# ASPA, Aspartoacylase in Macaca mulatta

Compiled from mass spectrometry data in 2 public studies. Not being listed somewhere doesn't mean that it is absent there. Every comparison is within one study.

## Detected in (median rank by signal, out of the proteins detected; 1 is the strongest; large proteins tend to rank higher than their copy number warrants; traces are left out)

- kidney	rank 290 of 5900 (1 study)
- hypothalamus	rank 1100 of 6100 (1 study)
- dorsolateral prefrontal cortex	rank 570 of 1100 (1 study)
- hippocampus	rank 1400 of 5800 (1 study)
- fallopian tube	rank 2200 of 6400 (1 study)
- liver	rank 2000 of 4900 (1 study)
- uterus	rank 2100 of 4800 (1 study)
- supramarginal gyrus	rank 2800 of 6200 (1 study)
- femoral artery	rank 2300 of 3500 (1 study)
- superior temporal gyrus	rank 3400 of 6000 (1 study)
- frontal pole	rank 3500 of 6000 (1 study)